## PC O-18:2_20:1

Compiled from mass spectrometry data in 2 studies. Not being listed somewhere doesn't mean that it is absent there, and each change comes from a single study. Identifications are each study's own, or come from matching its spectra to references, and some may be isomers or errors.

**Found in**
  bone marrow-derived macrophages (Mus musculus) | 1 study
  optic tectum (Xenopus laevis) | 1 study

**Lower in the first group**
  bone marrow-derived macrophages from mice; LPS plus IFNγ vs untreated: 1.5× (n=4)
  bone marrow-derived macrophages from mice; hippuric acid pre-treatment vs none, both stimulated with LPS plus IFNγ: 1.6× (n=4)